**Arabidopsis thaliana RPL29, Large ribosomal subunit protein uL29c**

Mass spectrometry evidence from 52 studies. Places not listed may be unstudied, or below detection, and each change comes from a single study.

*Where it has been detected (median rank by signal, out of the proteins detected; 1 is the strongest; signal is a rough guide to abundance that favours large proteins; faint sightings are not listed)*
whole plant  rank 480 of 4600 (5 studies, 230 to 960)
shoot  rank 590 of 4100 (4 studies, 440 to 1000)
leaf  rank 520 of 2600 (14 studies, middle half 440 to 870)
rosette  rank 630 of 3800 (3 studies, 500 to 1600)
seedling  rank 810 of 4100 (16 studies, middle half 570 to 1000)
leaf epidermis (Arabidopsis thaliana with Fusarium graminearum)  rank 1100 of 3600 (1 study)
leaf epidermis  rank 1300 of 3700 (1 study)
seedling (Arabidopsis thaliana with Actinacidiphila cocklensis)  rank 1100 of 2400 (1 study)
seedling (Arabidopsis thaliana with Actinacidiphila bryophytorum)  rank 1100 of 2400 (1 study)
seed  rank 4300 of 7800 (1 study)

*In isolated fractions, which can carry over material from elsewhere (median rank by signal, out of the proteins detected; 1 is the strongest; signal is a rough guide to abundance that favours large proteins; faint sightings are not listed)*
leaf, thylakoid membranes  rank 130 of 2000 (1 study)
leaf, membranes  rank 180 of 2600 (1 study)
seed, monosomes  rank 340 of 6300 (1 study)
shoot, thylakoids  rank 340 of 2600 (1 study)
leaf, cell wall  rank 400 of 2300 (1 study)
chloroplasts  rank 840 of 3700 (1 study)
seed, polysomes  rank 1200 of 5300 (1 study)

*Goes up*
seedlings of Arabidopsis thaliana Col-0 | clpc1 mutant vs wild type | 1.7-fold (n=3)
whole seedlings of Arabidopsis thaliana Col-0 grown 3 days in the dark | 24 h white light vs 0 h (etiolated) | 1.6-fold (n=3)
whole seedlings of Arabidopsis thaliana Col-0 grown 3 days in the dark | 48 h white light vs 0 h (etiolated) | 2.3-fold (n=3)
whole seedlings of Arabidopsis thaliana Col-0 grown 3 days in the dark | 72 h white light vs 0 h (etiolated) | 4.3-fold (n=3)
whole seedlings of Arabidopsis thaliana Col-0 grown 3 days in the dark | 96 h white light vs 0 h (etiolated) | 5-fold (n=3)
Arabidopsis thaliana cell suspension cultures | light-grown vs dark-grown | 1.9-fold (n=4)

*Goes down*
rosette leaves of hydroponically grown Arabidopsis thaliana Col-0 plants | iron deficiency vs control | 1.8-fold (n=4)
rosette leaves of hydroponically grown Arabidopsis thaliana Col-0 plants | simultaneous copper and iron deficiency vs control | 2-fold (n=4)
seeds of Arabidopsis thaliana accession Cvi-0 vs seeds of Arabidopsis thaliana accession Col-0 | Cvi-0 vs Col-0, imbibed seeds, monosomal fraction | 6-fold (n=3)
seedlings of Arabidopsis thaliana Col-0 | 150 mM NaCl for 2 days vs untreated, in Col-0 | 13-fold (n=3)
seedlings of Arabidopsis thaliana bes1-D mutant | 150 mM NaCl for 2 days vs untreated, in bes1-D | 9.3-fold (n=3)
whole Arabidopsis thaliana plants | var1-1 mutant vs wild type, under cold stress at 12 °C | 2.2-fold (n=3)
Arabidopsis thaliana Col-0 plants | nitrogen starvation vs control with nitrogen | 2.8-fold (n=4)
Arabidopsis thaliana plants | nitrogen starvation vs control with nitrogen, in atg5 knockout | 5.1-fold (n=4)
Arabidopsis thaliana plants | nitrogen starvation vs control with nitrogen, in atg7 knockout | 8-fold (n=4)
Arabidopsis thaliana plants | nitrogen starvation vs control with nitrogen, in atg8 nine-gene mutant | 5.4-fold (n=4)

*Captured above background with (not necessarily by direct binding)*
anti-GFP pull-downs from leaves of adult Arabidopsis thaliana plants inoculated with Pseudomonas syringae pv. tomato DC3000 hrcC- | YFP-RH3 pull-down vs untransformed control, Pst DC3000 hrcC- inoculated | 3.6-fold (n=3)
streptavidin pull-downs from 10-day-old Arabidopsis thaliana seedlings | SR45-TurboID vs TurboID-YFP control | 2.5-fold (n=3)
anti-GFP pull-downs from total extracts of 10-day-old Arabidopsis thaliana seedlings | ACINUS-VENUS-TurboID pull-down vs YFP-TurboID control pull-down | 2-fold (n=3)